Sus scrofa NUDT3 (S10_plectin domain-containing protein)

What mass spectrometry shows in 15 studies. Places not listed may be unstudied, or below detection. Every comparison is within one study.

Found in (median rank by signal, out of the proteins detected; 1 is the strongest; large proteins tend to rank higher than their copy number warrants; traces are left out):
IPEC-J2 cells (Sus scrofa with Salmonella enterica)  no. 140 of 2100 (1 study)
IPEC-J2 cells  no. 170 of 2000 (1 study)
liver  no. 640 of 5600 (1 study)
pituitary gland  no. 750 of 6400 (1 study)
endometrium  no. 750 of 5100 (1 study)
lung  no. 750 of 4600 (1 study)
kidney  no. 720 of 3300 (1 study)
pancreas  no. 1000 of 6500 (2 studies, 140 to 1900)
breast  no. 700 of 2200 (1 study)
artery  no. 820 of 2100 (1 study)
longissimus dorsi muscle  no. 1400 of 5100 (1 study)
cerebral cortex  no. 1500 of 4600 (1 study)
caudate nucleus  no. 1600 of 5100 (1 study)
heart  no. 1200 of 2400 (1 study)
lung  no. 2200 of 6100 (1 study)
fermented sausage (Sus scrofa with Lactococcus lactis)  no. 1300 of 1900 (1 study)
pancreatic ductal organoids  no. 4500 of 8300 (1 study)

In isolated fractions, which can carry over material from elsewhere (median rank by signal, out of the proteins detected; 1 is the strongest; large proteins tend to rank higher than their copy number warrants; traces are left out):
artery, decellularized extracellular matrix  no. 650 of 2400 (1 study)

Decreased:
6 months vs 0 months old, large-body Lijiang pigs, in longissimus dorsi muscle of large-body Lijiang pigs: 2.5-fold (n=3)